Lrp11 Low-density lipoprotein receptor-related protein 11, Mus musculus

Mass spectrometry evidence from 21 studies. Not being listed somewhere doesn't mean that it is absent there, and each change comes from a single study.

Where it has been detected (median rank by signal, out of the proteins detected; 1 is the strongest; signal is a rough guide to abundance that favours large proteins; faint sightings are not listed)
• cerebrospinal fluid  rank 900 of 1900 (3 studies, 750 to 1200)
• MIN6 cells  rank 4000 of 8300 (1 study)
• hippocampus  rank 3700 of 6700 (4 studies, 2900 to 4300)
• midbrain  rank 3200 of 5100 (1 study)
• pancreatic islets  rank 3600 of 5900 (3 studies, 2900 to 3600)
• cerebral cortex  rank 3900 of 6700 (2 studies, 3300 to 4600)
• primary neurons  rank 4600 of 9200 (1 study)
• Neuro-2a cells  rank 4200 of 7200 (2 studies, 4000 to 4300)
• NSC-34 cells  rank 4100 of 6300 (1 study)
• cortex  rank 4200 of 6700 (1 study)
• cortical neurons  rank 5000 of 8600 (1 study)
• striatum  rank 4500 of 7000 (2 studies, 3200 to 5800)
• brain  rank 5400 of 8400 (2 studies, 4100 to 6700)

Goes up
• pancreatic islets of female mice | beta-cell Vps41 knockout vs floxed control | 1.7× (n=3)